# Mus musculus Krt7, Keratin, type II cytoskeletal 7 [Q9DCV7]

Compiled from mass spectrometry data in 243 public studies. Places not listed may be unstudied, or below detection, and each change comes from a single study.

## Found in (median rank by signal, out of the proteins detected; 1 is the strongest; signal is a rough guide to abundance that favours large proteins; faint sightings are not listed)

• pancreatic cancer organoids [#10 of 5100 (1 study)]
• trachea [#9 of 1300 (1 study)]
• small cell lung cancer cells [#20 of 5700 (1 study)]
• intestinal crypts [#17 of 3800 (2 studies, 8 to 26)]
• iKras PDAC cells [#29 of 5100 (1 study)]
• cortical thymic epithelial cells [#23 of 2900 (1 study)]
• hepatoma cells [#41 of 8600 (1 study)]
• colon secretory progenitor cells [#17 of 1100 (1 study)]
• LM3 cells [#43 of 5800 (1 study)]
• EpH4 cells [#26 of 1800 (1 study)]
• colon absorptive progenitor cells [#25 of 1600 (1 study)]
• kidney medullary cells [#40 of 4200 (1 study)]
• pancreatic cancer cells [#52 of 7100 (1 study)]
• colon enterocytes [#25 of 1500 (1 study)]
• intestinal organoids [#44 of 3600 (2 studies, 17 to 70)]
• colon epithelium (Mus musculus with Citrobacter rodentium) [#61 of 6300 (1 study)]
• colon crypt stem cells [#32 of 1600 (1 study)]
• proximal colon [#68 of 5900 (1 study)]
• colon tuft cells [#26 of 830 (1 study)]
• submandibular gland [#63 of 3900 (1 study)]
• nucleus pulposus [#92 of 4300 (1 study)]
• distal colon [#110 of 6000 (1 study)]
• sublingual gland [#97 of 3900 (1 study)]
• colon epithelial cells [#110 of 4700 (5 studies, 15 to 140)]
• urinary catheter (Mus musculus with Enterococcus faecalis) [#19 of 140 (1 study)]
• Paneth cells (Mus musculus with Salmonella enterica) [#120 of 4600 (1 study)]
• Paneth cells [#120 of 4600 (1 study)]
• gastric epithelial cells [#130 of 4400 (1 study)]
• RIL-175 cells [#90 of 1900 (1 study)]
• type II pneumocytes [#85 of 1600 (1 study)]
• intestinal epithelial cells [#190 of 7300 (1 study)]
• pulmonary artery smooth muscle cells [#100 of 2200 (1 study)]
• alveolar type 2 cells [#140 of 3700 (1 study)]
• mammary tumor cells [#130 of 2800 (2 studies, 86 to 170)]
• large intestine [#240 of 7300 (1 study)]
• lung [#200 of 5000 (22 studies, middle half 100 to 270)]
• pancreatic islets [#210 of 5500 (7 studies, 58 to 1100)]
• thoracic aorta [#260 of 7900 (1 study)]
• colon (Mus musculus with Citrobacter rodentium) [#220 of 4700 (1 study)]
• mIMCD-3 cells [#260 of 5100 (2 studies, 62 to 470)]
• lung neutrophils [#240 of 3800 (1 study)]
• lung tumor-derived cells [#180 of 2000 (1 study)]
• thymus [#360 of 7900 (2 studies, 200 to 520)]
• cecum [#280 of 4200 (1 study)]
• lung tumor [#300 of 5000 (2 studies, 300 to 310)]
• kidney (Mus musculus with Mouse kidney parvovirus) [#240 of 2100 (1 study)]
• colon [#310 of 3400 (11 studies, middle half 250 to 400)]
• ileum [#220 of 1600 (3 studies, 140 to 320)]
• renal proximal tubule cells [#260 of 2000 (1 study)]
• cecal contents (microbial community with Mus musculus) [#270 of 1800 (1 study)]
• MIN6 cells [#590 of 8300 (1 study)]
• small intestine epithelium [#440 of 4200 (2 studies, 110 to 760)]
• colonic mucus [#280 of 1500 (1 study)]
• small intestine [#560 of 6000 (2 studies, 300 to 820)]
• tear fluid [#260 of 1300 (2 studies, 140 to 380)]
• diaphragm [#610 of 6100 (1 study)]
• tendon [#380 of 2300 (1 study)]
• jejunum [#560 of 4500 (4 studies, 340 to 630)]
• cornea (Mus musculus with Homo sapiens) [#240 of 830 (1 study)]
• stomach [#740 of 7700 (3 studies, 640 to 1200)]
• intestine [#690 of 6000 (4 studies, 310 to 1100)]
• ileum (Mus musculus with Schistosoma mansoni) [#300 of 1100 (1 study)]
• MH22a cells [#730 of 6300 (1 study)]
• pericytes [#690 of 5000 (1 study)]
• cecal submucosal edema [#440 of 2100 (1 study)]
• peritoneal exudate cells [#700 of 4700 (1 study)]
• sperm [#730 of 4600 (2 studies, 440 to 1000)]
• kidney [#820 of 5100 (25 studies, middle half 630 to 950)]
• prostate [#650 of 3100 (2 studies, 470 to 840)]
• cone photoreceptors [#410 of 1100 (1 study)]
• ovary [#1000 of 6900 (2 studies, 23 to 2000)]
• intestinal crypt (Paneth cell-enriched) [#390 of 1000 (1 study)]
• pancreatic epithelial cells [#920 of 5400 (1 study)]
• blood plasma [#380 of 840 (2 studies, 350 to 420)]
• mini-oocytes [#1100 of 6000 (1 study)]
• intestinal smooth muscle [#440 of 960 (1 study)]
• gonadal adipose tissue [#1200 of 6400 (1 study)]
• abscess interface (Mus musculus with Staphylococcus aureus) [#680 of 2200 (1 study)]
• intestinal villus [#480 of 1000 (1 study)]
• blastocyst [#1000 of 4300 (2 studies, 290 to 1700)]
• peritoneal mast cells [#1100 of 4700 (1 study)]
• lacrimal gland [#600 of 1500 (1 study)]
• visceral adipose tissue [#1300 of 6300 (2 studies, 1100 to 1500)]
• cortical GFP-negative cells [#930 of 3200 (1 study)]
• AML12 cells [#1100 of 4100 (3 studies, 600 to 2600)]
• lung adenocarcinoma cells [#1300 of 5500 (1 study)]
• kidney tubules [#1400 of 6100 (2 studies, 1200 to 1600)]
• cochlea [#690 of 1300 (1 study)]
• testis [#1900 of 9600 (2 studies, 1200 to 2700)]
• cardiac outflow tract [#1600 of 6200 (1 study)]
• pancreas [#1700 of 7400 (2 studies, 1700 to 1800)]
• epididymal white adipose tissue [#1500 of 5500 (4 studies, 350 to 2900)]
• Hepa 1-6 cells [#1600 of 6100 (2 studies, 860 to 2300)]
• kidney cortex [#850 of 1700 (2 studies, 540 to 1200)]
• glomerulus [#1300 of 4200 (3 studies, 1100 to 3400)]
• alveolar macrophages [#1300 of 4000 (1 study)]
• posterior presomitic mesoderm [#1800 of 7400 (1 study)]
• saliva [#1100 of 2700 (1 study)]
• somites [#1900 of 7500 (1 study)]
• anterior presomitic mesoderm [#2000 of 7500 (1 study)]
• kidney abscess (Mus musculus with Staphylococcus aureus) [#1100 of 2100 (1 study)]
• aortic root [#1300 of 2400 (1 study)]
• RAW264.7 cells [#1500 of 2800 (1 study)]
• subcutaneous adipose tissue [#2300 of 6200 (2 studies, 610 to 4000)]
• natural killer cells [#2100 of 4600 (1 study)]
• mammary xenograft tumor (Homo sapiens with Mus musculus) [#2700 of 8100 (1 study)]
• T cells [#2500 of 6100 (1 study)]
• spleen [#2900 of 7800 (8 studies, middle half 2300 to 3300)]
• heart [#2300 of 4800 (8 studies, middle half 1600 to 2500)]
• forepaw [#2000 of 3500 (1 study)]
• head [#2600 of 5800 (1 study)]
• pluripotent stem cells [#2900 of 7000 (1 study)]
• liver [#2700 of 5700 (39 studies, middle half 2100 to 3300)]
• gastruloids [#2700 of 5500 (1 study)]
• glomeruli [#3900 of 9700 (1 study)]
• embryo [#3000 of 5700 (1 study)]
• cultured microglia [#3400 of 7000 (1 study)]
• back skin [#2500 of 3600 (1 study)]
• sciatic nerve [#3100 of 5500 (2 studies, 2300 to 4000)]
• soleus muscle [#2800 of 4200 (1 study)]
• embryonic stem cells [#3000 of 5000 (4 studies, 1100 to 3400)]
• kidney glomerulus [#4700 of 8800 (1 study)]
• CD8+ T cells [#4500 of 7500 (2 studies, 4000 to 4900)]
• gonadal white adipocytes [#5000 of 7600 (1 study)]

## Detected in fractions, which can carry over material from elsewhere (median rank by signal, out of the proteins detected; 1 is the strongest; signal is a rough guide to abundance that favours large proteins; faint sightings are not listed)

• iKras PDAC cells, OOPS organic phase [#40 of 2600 (1 study)]
• lung, insoluble fraction [#41 of 2000 (1 study)]
• urinary bladder, integral membranes [#41 of 1800 (1 study)]
• prostate dorsolateral lobe, extracellular matrix [#40 of 1200 (1 study)]
• lung, nuclear extract [#110 of 7400 (1 study)]
• pancreas, extracellular matrix-enriched fraction [#80 of 1200 (1 study)]
• pancreatic ductal adenocarcinoma cells, integrin adhesion complexes [#53 of 420 (1 study)]
• 8661 pancreatic cancer cells, culture medium [#140 of 2600 (1 study)]
• kidney, nuclear extract [#260 of 7200 (1 study)]
• 4T1 cells, extracellular vesicles [#110 of 1100 (1 study)]
• lung, integral membranes [#170 of 2200 (1 study)]
• striatum, synaptosomes [#380 of 7800 (1 study)]
• 4T1 cells, microvesicles [#120 of 460 (1 study)]
• lung, extracellular vesicles [#310 of 2600 (1 study)]
• intestinal organoids, mitochondria [#330 of 2700 (1 study)]
• iKras PDAC cells, RNA-bound proteins (OOPS interface) [#300 of 2200 (1 study)]
• cultured cancer cell lines, extracellular vesicles [#330 of 1400 (1 study)]
• spleen, integral membranes [#460 of 2200 (1 study)]
• heart, mitochondria [#510 of 2000 (1 study)]
• pancreas, soluble fraction [#730 of 4000 (1 study)]
• intestine, integral membranes [#510 of 1900 (1 study)]
• stem cells, chromatin [#880 of 4600 (1 study)]
• gonadal white adipocytes, culture medium [#1400 of 6900 (1 study)]
• epiblast stem cells, chromatin [#1200 of 4000 (1 study)]

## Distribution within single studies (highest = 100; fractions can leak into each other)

• kidney 100, liver 16, brain 10
• lung 100, kidney 2
• kidney 100, liver 24, brain 12
• brain 100, lung 98, large intestine 77, small intestine 41, down to spleen 4
• fractions of 4T1 cells: blebbisomes 100, 2800 g pellet 87, large extracellular vesicles 85, motile vesicles 77, down to small extracellular vesicles 16

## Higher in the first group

• blastocyst vs full-grown oocyte — blastocysts from C57BL/6J female x PWK/PhJ male mice, cultured in vitro from 8-cell embryos vs full-grown oocytes of C57BL/6J female mice — quantified only in Blastocyst (n=2)
• mTOR inhibitor (5 days) vs normal E4.5 — single pre-implantation mouse embryos — 1.7-fold (n=4)
• day 3 vs day 0 of reprogramming, wild-type — mouse embryonic fibroblasts and early iPSC colonies during reprogramming with Yamanaka factors — 1.7-fold (n=3)
• unilateral ureteral obstruction vs sham operation — kidney of adult mice — 59-fold (n=5)
• sepsis-associated acute kidney injury vs sepsis without kidney injury, both 24 h after LPS — kidney of adult male C57BL/6 mice — 1.6-fold (n=6)
• liver-specific Uox knockout vs control — kidney of mice with hepatocyte-specific Uox deletion and control mice — 2-fold (n=6)
• 4 weeks vs 1 week of age — liver of C57BL/6J mice — 2.7-fold (n=10)
• hepatocyte Tsc1 knockout vs wild type — livers of adult female mice after 24 h fasting — 2-fold (n=4)
• hepatocyte Tsc1 knockout with RagA GTP vs wild type — livers of adult female mice after 24 h fasting — 2.1-fold (n=4)
• advanced NASH (fibrotic) vs normal — liver of mice — 2.9-fold (n=8)
• fast food-mimicking diet vs low-fat diet, both at 22 °C for 24 weeks — liver of adult male mice — 2.1-fold (n=6)
• cisplatin-treated alveolar lesions vs vehicle-treated central lesions — microdissected small cell lung cancer tumor areas from formalin-fixed lungs of RPF genetically engineered mice — 2.8-fold (n=3)
• hormone pellet (8 weeks) vs untreated — prostate tissue of mice — 3.1-fold (n=7)
• 14-week-old vs 4-week-old females — sciatic nerve of C57BL/6J mice — 2.2-fold (n=3)
• imiquimod with vehicle gel vs vehicle gel only — back skin of adult mice — 1.8-fold (n=6)
• Pax6+/- mutant vs Pax6+/+ control, basal tears — tears of adult female mice — 2.3-fold (n=5)

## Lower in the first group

• FOXO inhibitor vs none, both under mTOR inhibitor for 2 days — single pre-implantation mouse embryos — 2-fold (n=5)
• FOXO inhibitor vs none, both under mTOR inhibitor for 5 days — single pre-implantation mouse embryos — 1.9-fold (n=4)
• CD3/CD28 stimulation for 48 h vs not stimulated, Foxk1 knockout — CD8+ T cells from wild-type mice — 2.1-fold (n=4)
• germ-free vs conventional microbiota — cecum of adult female C57BL/6J mice — 2-fold (n=7)
• neonatal vs normal-hearing adult — cochleae of male BALB/c mice vs cochleae of adult male BALB/c mice — 2.7-fold (n=3)
• ZNG1 mutant vs wild type, both with Beng50 — cultured mouse cells with mutant ZNG1 vs cultured mouse cells with wild-type ZNG1 — 2.8-fold (n=4)
• CYLD-deficient vs wild-type, day 4 of reprogramming — mouse embryonic fibroblasts and early iPSC colonies during reprogramming with Yamanaka factors — 9.2-fold (n=3)
• day 3 vs day 0 of reprogramming, CYLD-deficient — mouse embryonic fibroblasts and early iPSC colonies during reprogramming with Yamanaka factors — 4.2-fold (n=3)
• 2i + LIF medium vs serum + LIF medium — 46C mouse embryonic stem cells — 1.7-fold (n=2)
• 48 h vs 0 h — mouse embryonic stem cell-derived gastruloids — 14-fold (n=3)
• 72 h vs 0 h — mouse embryonic stem cell-derived gastruloids — quantified only in 0 h (n=3)
• 96 h vs 0 h — mouse embryonic stem cell-derived gastruloids — quantified only in 0 h (n=3)
• 120 h vs 0 h — mouse embryonic stem cell-derived gastruloids — 18-fold (n=3)
• wild-type Citrobacter rodentium infection vs uninfected — intestinal epithelial cells isolated from the colon of mice — 1.3-fold (n=2)
• differentiated enterocyte-like state (Wnt inhibition with IWP-2) vs crypt-like state (Wnt stimulation with CHIR99021) — mini-gut organoids grown from mouse Lgr5+ intestinal stem cells in Matrigel — 1.9-fold (n=3)
• differentiated (Wnt inhibition, IWP-2) vs crypt-like (Wnt stimulation, CHIR99021) — mini-gut organoids grown in Matrigel from mouse Lgr5+ intestinal stem cells — 1.9-fold (n=3)
• tirapazamine-resistant subline (kept in 5 µM tirapazamine) vs parental line — mouse MH22a hepatoma cells — 2.6-fold (n=3)
• BB94 vs DMSO — conditioned medium of cultured pancreatic cancer cells derived from KPCP mouse tumors — 1.6-fold (n=3)
• 24 h 2D culture of primary hepatocytes vs whole liver — primary hepatocytes isolated from liver of adult male C57BL/6NTac mice and 2D-cultured vs liver of adult male C57BL/6NTac mice — quantified only in Liver (n=8)
• corneal abrasion (18 h) vs basal, in Pax6+/+ mice — tears of adult female mice — 1.7-fold (n=5)
• high-fat diet vs control diet — visceral white adipose tissue of adult male C57BL/6 mice — 1.8-fold (n=6)

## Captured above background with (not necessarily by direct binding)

• ECM enrichment vs non-enriched lysate — lung tissue of mice — 2.1-fold (n=6, technical repeats)

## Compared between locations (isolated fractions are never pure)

• MoVes vs small EVs — extracellular vesicles from mouse 4T1 breast cancer cells — 5.3-fold higher (n=3)
• secretory progenitors and deep crypt secretory cells vs stem cells — Mus musculus — 2.2-fold higher (n=3)
• tuft cells vs secretory progenitors and deep crypt secretory cells — Mus musculus — 1.9-fold lower (n=3)
• GFP-positive interneurons vs GFP-negative cells, both from sham mice — Mus musculus — 3.2-fold lower (n=6)
• distal vs proximal colon epithelium — Mus musculus — 1.6-fold lower (n=4)
• RFP-positive vs reporter-negative cells — FACS-sorted cells from mouse embryonic stem cell-derived gastruloids — quantified only in RFP-positive (n=3)
• kidney vs brain — Mus musculus — 10-fold higher (n=2)
• kidney vs brain — Mus musculus — 8.1-fold higher (n=2)
• kidney vs liver, ZT4 — Mus musculus nuclear extract — 23-fold higher (n=3)
• kidney vs liver, ZT7 — Mus musculus nuclear extract — 14-fold higher (n=3)
• kidney vs liver, ZT10 — Mus musculus nuclear extract — 9.1-fold higher (n=3)
• abscess vs cortex, 4 days post infection — Mus musculus — 2.6-fold lower (n=3)
• liver vs brain — Mus musculus — 1.7-fold higher (n=2)
• liver vs brain — Mus musculus — 2-fold higher (n=2)
• lung vs kidney — Mus musculus — 37-fold higher (n=3)
• lung vs liver, ZT7 — Mus musculus nuclear extract — 29-fold higher (n=3)
• lung vs liver, ZT10 — Mus musculus nuclear extract — 77-fold higher (n=3)
• sorted mast cells vs total peritoneal exudate cells — Mus musculus — 2.6-fold lower (n=6)
• epithelial cell-enriched fraction vs whole jejunum tissue — Mus musculus — 2.3-fold higher (n=9)

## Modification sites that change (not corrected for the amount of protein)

• S32 phosphorylation (Q9DCV7): full-length Fgfr2 overexpression vs GFP — mouse NMuMG mammary epithelial cells stably expressing the indicated construct — 2.7-fold lower (n=4)